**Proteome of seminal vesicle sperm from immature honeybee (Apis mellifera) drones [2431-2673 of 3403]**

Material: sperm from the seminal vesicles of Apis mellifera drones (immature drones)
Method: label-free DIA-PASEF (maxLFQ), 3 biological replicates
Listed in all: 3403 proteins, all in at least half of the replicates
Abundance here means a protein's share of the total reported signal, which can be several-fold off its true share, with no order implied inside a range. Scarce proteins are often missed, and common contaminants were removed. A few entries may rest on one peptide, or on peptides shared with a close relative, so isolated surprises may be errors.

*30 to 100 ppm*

| id | description |
| --- | --- |
| 100576795 | Uncharacterized protein YJR142W |
| 100577341 | Uncharacterized protein LOC100577341 |
| 100577491 | Survival motor neuron protein |
| 100578522 | Peroxin-19 |
| 102655272 | NHP2-like protein 1 |
| 107963960 | Transcription elongation factor |
| 408573 | Eukaryotic translation initiation factor 6 |
| 408783 | Vacuolar protein sorting-associated protein 28 homolog |
| 409395 | MATH and LRR domain-containing protein PFE0570w |
| 409543 | Importin subunit alpha |
| 409862 | Serine/arginine-rich splicing factor 2 |
| 410217 | Structural maintenance of chromosomes protein |
| 411167 | Cysteine--tRNA ligase, cytoplasmic |
| 411305 | tryptophan--tRNA ligase |
| 411685 | ATP-binding cassette sub-family D member 1 |
| 411862 | 28S ribosomal protein S2, mitochondrial |
| 412163 | Aldose reductase |
| 412351 | E3 ubiquitin-protein ligase TM129 isoform X1 |
| 412742 | Chromatin-remodeling complex ATPase chain Iswi |
| 413462 | non-specific serine/threonine protein kinase |
| 413711 | Mitochondrial uncoupling protein Bmcp |
| 413878 | Glutamyl-tRNA(Gln) amidotransferase subunit A, mitochondrial |
| 550726 | Defective in cullin neddylation protein |
| 550932 | arginine kinase |
| 550961 | Vesicle-associated membrane protein 7 |
| 551047 | Tetratricopeptide repeat protein 1 |
| 551158 | 28S ribosomal protein S17, mitochondrial |
| 551282 | Ribokinase |
| 551314 | Heparan-alpha-glucosaminide N-acetyltransferase isoform X1 |
| 551535 | Ero1-like protein |
| 551586 | Programmed cell death protein 5 |
| 551682 | Coiled-coil domain-containing protein 6 |
| 551812 | tRNA-5-taurinomethyluridine 2-sulfurtransferase |
| 551839 | Acireductone dioxygenase |
| 551916 | SH3 domain-binding glutamic acid-rich protein homolog isoform X1 |
| 551960 | Eukaryotic translation initiation factor 3 subunit K |
| 552143 | Enoyl-CoA delta isomerase 3, peroxisomal |
| 552526 | Small ribosomal subunit protein mS40 |
| 552567 | RNA helicase |
| 552628 | 39S ribosomal protein L18, mitochondrial |
| 552715 | U5 small nuclear ribonucleoprotein 40 kDa protein |
| 724188 | Protein transport protein Sec61 subunit beta |
| 724348 | Estradiol 17-beta-dehydrogenase 2 |
| 724794 | Multifunctional methyltransferase subunit TRM112-like protein |
| 725665 | 5-oxoprolinase isoform X1 |
| 726463 | Inositol-1-monophosphatase |
| 726746 | HIG1 domain family member 2A, mitochondrial |
| A0A088AA06 | Hexosyltransferase |
| A0A3S8NTU5 | Iron-sulfur cluster assembly 1 homolog, mitochondrial |
| A0A7M6UWL5 | Dehydrogenase/reductase SDR family member 4 |
| A0A7M7FZJ8 | Uncharacterized protein LOC727650 isoform X2 |
| A0A7M7GAM7 | Glyoxylate reductase/hydroxypyruvate reductase isoform X1 |
| A0A7M7GL79 | Translation initiation factor eIF2B subunit gamma |
| A0A7M7GMT3 | superoxide dismutase |
| A0A7M7GNY2 | ADP-ribosylation factor GTPase-activating protein 1 isoform X2 |
| A0A7M7GPF0 | Golgi to ER traffic protein 4 homolog |
| A0A7M7GPZ4 | Cytoplasmic dynein 1 intermediate chain isoform X2 |
| A0A7M7GSU4 | Adenosine kinase |
| A0A7M7GUN1 | Golgin subfamily A member 1 isoform X1 |
| A0A7M7GUU1 | Nicastrin |
| A0A7M7GVW7 | PPM-type phosphatase domain-containing protein |
| A0A7M7GW12 | 5'-AMP-activated protein kinase subunit beta-2 |
| A0A7M7GW90 | methenyltetrahydrofolate cyclohydrolase |
| A0A7M7GW93 | Transcription elongation regulator 1 isoform X1 |
| A0A7M7GWI2 | Transmembrane protein 19 |
| A0A7M7GYL5 | Flocculation protein FLO11 isoform X2 |
| A0A7M7GYV2 | tRNA selenocysteine-associated protein 1 |
| A0A7M7GYW6 | SUMO-conjugating enzyme UBC9-B |
| A0A7M7GZU5 | 2-aminoethanethiol dioxygenase |
| A0A7M7H0P5 | LHFPL tetraspan subfamily member 5 protein isoform X2 |
| A0A7M7H1E3 | Protein couch potato isoform X3 |
| A0A7M7IGY7 | Protein artichoke |
| A0A7M7IK78 | Tetratricopeptide repeat protein 39B isoform X3 |
| A0A7M7IRL1 | Vacuole membrane protein 1 isoform X1 |
| A0A7M7LLW1 | Trafficking protein particle complex subunit 5 |
| A0A7M7LMB9 | Serine/threonine protein phosphatase 2A regulatory subunit |
| A0A7M7LQ38 | Myb-like protein I isoform X2 |
| A0A7M7LSV8 | Biogenesis of lysosome-related organelles complex 1 subunit 2 |
| A0A7M7MQQ0 | Developmentally-regulated GTP-binding protein 2 isoform X2 |
| A0A7M7R2M2 | Uncharacterized protein |
| A0A7M7R769 | peptide chain release factor N(5)-glutamine methyltransferase |
| A0A7M7R9N2 | Charged multivesicular body protein 2a |
| A0A7M7TFA5 | Acyl-coenzyme A oxidase |
| ATP6 | ATP synthase subunit a |
| Egfr | Epidermal growth factor receptor |
| LOC100188940 | Dolichyl-diphosphooligosaccharide--protein glycosyltransferase subunit 4 isoform X1 |
| LOC100576126 | Uncharacterized protein LOC100576126 |
| LOC100576373 | Chloride channel CLIC-like protein 1 |
| LOC100576384 | protein-tyrosine-phosphatase |
| LOC100576760 | Uncharacterized protein LOC100576760 isoform X1 |
| LOC100576770 | Serine hydrolase-like protein 2 isoform X2 |
| LOC100577026 | Mitochondrial amidoxime-reducing component 1 isoform X3 |
| LOC100577163 | Insulin-like growth factor-binding protein complex acid labile subunit |
| LOC100577456 | Fibrillin-2 |
| LOC100578249 | Uncharacterized protein LOC100578249 isoform X1 |
| LOC100578909 | Procollagen-lysine,2-oxoglutarate 5-dioxygenase 3 isoform X1 |
| LOC100579053 | FK506-binding protein 15 isoform X4 |
| LOC102653958 | Uncharacterized protein LOC102653958 isoform X1 |
| LOC102654405 | Uncharacterized protein LOC102654405 |
| LOC102656442 | Splicing factor 3B subunit 5 |
| LOC102656733 | DNA repair protein XRCC2 homolog |
| LOC107964884 | Uncharacterized protein LOC107964884 |
| LOC107965235 | Phosphatidylinositol 4-phosphate 5-kinase 6-like |
| LOC113218604 | Phosphatidylinositol 4-phosphate 5-kinase 7-like |
| LOC113218738 | Uncharacterized protein LOC113218738 |
| LOC113218956 | Uncharacterized protein LOC113218956 |
| LOC113218991 | Mitochondrial 2-oxodicarboxylate carrier |
| LOC113219011 | Hydrocephalus-inducing protein homolog |
| LOC113219398 | MATH and LRR domain-containing protein PFE0570w-like |
| LOC408302 | Solute carrier family 22 member 21 |
| LOC408699 | 3',5'-cyclic-AMP phosphodiesterase |
| LOC408742 | Fatty-acid amide hydrolase 2-B |
| LOC408850 | Pre-mRNA-processing factor 39 |
| LOC408878 | Protein mesh isoform X1 |
| LOC408937 | SPARC |
| LOC409001 | Disheveled-associated activator of morphogenesis 1 isoform X3 |
| LOC409151 | Ataxin-2 isoform X3 |
| LOC409171 | Carboxylic ester hydrolase |
| LOC409208 | Bumetanide-sensitive sodium-(Potassium)-chloride cotransporter |
| LOC409260 | Epidermal retinol dehydrogenase 2 isoform X1 |
| LOC409357 | COP9 signalosome complex subunit 1 |
| LOC409359 | Protein mini spindles isoform X2 |
| LOC409554 | Intersectin-1 isoform X2 |
| LOC409670 | Protein tyrosine phosphatase type IVA 1 isoform X3 |
| LOC409695 | Uncharacterized protein LOC409695 isoform X2 |
| LOC409703 | Uncharacterized protein LOC409703 isoform X2 |
| LOC409902 | Liprin-alpha-1 isoform X2 |
| LOC410128 | 26S proteasome non-ATPase regulatory subunit 9 |
| LOC410674 | Heterogeneous nuclear ribonucleoprotein L isoform X2 |
| LOC411468 | GRAM domain-containing protein 1B |
| LOC411476 | La-related protein 4 isoform X1 |
| LOC411696 | GDP-mannose 4,6-dehydratase |
| LOC411735 | Nuclear pore complex protein Nup133 |
| LOC412362 | Glucose 1,6-bisphosphate synthase isoform X1 |
| LOC412593 | DNA damage-binding protein 1 |
| LOC412843 | phosphoenolpyruvate carboxykinase (GTP) |
| LOC412929 | Androgen-induced gene 1 protein isoform X3 |
| LOC413091 | Serrate RNA effector molecule homolog |
| LOC413165 | Protein phosphatase 1 regulatory subunit 7 |
| LOC413504 | non-specific serine/threonine protein kinase |
| LOC413686 | H/ACA ribonucleoprotein complex subunit |
| LOC413714 | ATP synthase mitochondrial F1 complex assembly factor 2 |
| LOC414039 | Small nuclear ribonucleoprotein Sm D2 |
| LOC551080 | Cystinosin homolog isoform X4 |
| LOC551100 | Endophilin-B1 isoform X2 |
| LOC551269 | HBS1-like protein isoform X3 |
| LOC551397 | 28S ribosomal protein S18a, mitochondrial |
| LOC551441 | GDT1 family protein |
| LOC551463 | Decaprenyl-diphosphate synthase subunit 2 |
| LOC551579 | Band 4.1-like protein 5 isoform X1 |
| LOC551633 | Pleckstrin homology domain-containing family F member 2 |
| LOC551700 | tRNA pseudouridine synthase A isoform X1 |
| LOC551884 | Tetratricopeptide repeat protein 7B isoform X3 |
| LOC551959 | Uncharacterized protein LOC551959 |
| LOC552206 | RNA helicase |
| LOC552286 | Acetyl-CoA carboxylase isoform X3 |
| LOC552328 | Glycogen [starch] synthase |
| LOC552604 | SLIT-ROBO Rho GTPase-activating protein 1 isoform X4 |
| LOC552636 | Dipeptidase |
| LOC552795 | Cholinephosphotransferase 1 isoform X6 |
| LOC552800 | Metal transporter CNNM4 isoform X2 |
| LOC724553 | Membrane-bound transcription factor site-2 protease |
| LOC724933 | Xanthine dehydrogenase |
| LOC724954 | Rhodanese domain-containing protein CG4456 isoform X2 |
| LOC725040 | Transmembrane protein 70 homolog, mitochondrial |
| LOC725069 | Peptide transporter family 1 isoform X1 |
| LOC725136 | Aspartate--tRNA ligase, mitochondrial |
| LOC725539 | Phosphoacetylglucosamine mutase |
| LOC725576 | Protein GPR107 isoform X2 |
| LOC726254 | E3 ubiquitin-protein ligase |
| LOC726352 | Transmembrane protease serine 11B-like protein |
| LOC726529 | Ankyrin repeat domain-containing protein 29 |
| LOC726768 | RNA helicase |
| LOC727227 | Epidermal growth factor receptor substrate 15-like 1 isoform X1 |
| LOC727232 | Uncharacterized protein LOC727232 isoform X1 |
| LOC727277 | LETM1 domain-containing protein 1 |
| LOC727471 | NAD(P)H-hydrate epimerase |
| LOC727495 | valine--tRNA ligase |
| LOC727515 | Mitochondrial import inner membrane translocase subunit Tim29 |
| LOC727522 | Uncharacterized protein LOC727522 |
| LOC727538 | Regulator of microtubule dynamics protein 1 |
| ND2 | NADH-ubiquinone oxidoreductase chain 2 |
| Vg | Vitellogenin |

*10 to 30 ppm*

| id | description |
| --- | --- |
| 107965473 | Small ribosomal subunit protein mS38 |
| 408509 | Glutamate decarboxylase 1 |
| 409427 | Lipid droplet-regulating VLDL assembly factor AUP1 |
| 411407 | Leucine-rich repeat-containing protein 47 |
| 412710 | Trafficking protein particle complex subunit |
| 413795 | WD repeat-containing protein 34 |
| 551301 | Solute carrier family 25 member 40 |
| 551901 | eIF-4F 25 kDa subunit |
| 551981 | tRNA-uridine aminocarboxypropyltransferase 1 |
| 552089 | Transmembrane protein 68 |
| 552114 | Signal recognition particle 54 kDa protein |
| 552315 | Ubiquitin-like-conjugating enzyme ATG3 |
| 552458 | DNA-directed RNA polymerase II subunit RPB3 |
| 552533 | GDP-Man:Man(3)GlcNAc(2)-PP-Dol alpha-1,2-mannosyltransferase |
| 725817 | Diphosphomevalonate decarboxylase |
| 727222 | Serine/threonine-protein phosphatase 4 regulatory subunit 2 |
| A0A7M7FZG2 | Uncharacterized protein LOC725324 isoform X1 |
| A0A7M7G2Y8 | BAG domain-containing protein Samui isoform X1 |
| A0A7M7GJM3 | RNA-binding protein spenito isoform X1 |
| A0A7M7GKJ7 | Myoneurin isoform X1 |
| A0A7M7GKJ9 | Uncharacterized protein LOC724498 |
| A0A7M7GNQ4 | Probable ubiquitin carboxyl-terminal hydrolase FAF-X isoform X2 |
| A0A7M7GPP3 | TBC1 domain family member 10A |
| A0A7M7GU72 | Trithorax group protein osa isoform X3 |
| A0A7M7GVL5 | Brahma-associated protein of 60 kDa isoform X2 |
| A0A7M7GZX9 | Cytosolic Fe-S cluster assembly factor NUBP1 homolog |
| A0A7M7H1S0 | peptidylamidoglycolate lyase |
| A0A7M7H4P9 | Vesicle transport protein SEC20 isoform X1 |
| A0A7M7IKV8 | Transmembrane protein 161B isoform X2 |
| A0A7M7LKS3 | Large ribosomal subunit protein mL40 |
| A0A7M7R765 | Eukaryotic peptide chain release factor GTP-binding subunit |
| A0A8U0WQG5 | Take-out-like carrier protein JHBP-1 |
| LOC102654384 | Glycosyltransferase family 92 protein |
| LOC113219015 | Large ribosomal subunit protein bL36m |
| LOC408648 | RING finger protein 11 |
| LOC408874 | chitinase |
| LOC409219 | Phospholipase A-2-activating protein |
| LOC409711 | Liprin-beta-1 isoform X6 |
| LOC409851 | Amphiphysin isoform X4 |
| LOC409882 | Oxidation resistance protein 1 |
| LOC409923 | Leishmanolysin-like peptidase |
| LOC410470 | Polypeptide N-acetylgalactosaminyltransferase |
| LOC410649 | Tyrosine-protein kinase |
| LOC411417 | Uncharacterized protein LOC411417 isoform X2 |
| LOC413121 | Large ribosomal subunit protein uL22m |
| LOC413805 | H/ACA ribonucleoprotein complex subunit 4 |
| LOC551484 | Sphingomyelin phosphodiesterase 4 |
| LOC551489 | Phospholipid phosphatase 4 isoform X2 |
| LOC551823 | RNA helicase |
| LOC551881 | ATP-dependent helicase brm |
| LOC551966 | Multifunctional protein ADE2 |
| LOC552062 | Protein argonaute-2 isoform X2 |
| LOC552681 | Sec1 family domain-containing protein 2 isoform X2 |
| LOC552784 | LOW QUALITY PROTEIN: uncharacterized protein LOC552784 |
| LOC724172 | Neurobeachin isoform X2 |
| LOC724912 | Anoctamin |
| LOC724991 | Phosphatidylinositol 4-phosphate 5-kinase type-1 alpha isoform X7 |
| LOC725700 | Vacuolar protein sorting-associated protein 29 |
| LOC726727 | Ecotropic viral integration site 5 ortholog isoform X1 |
| LOC727648 | acylaminoacyl-peptidase |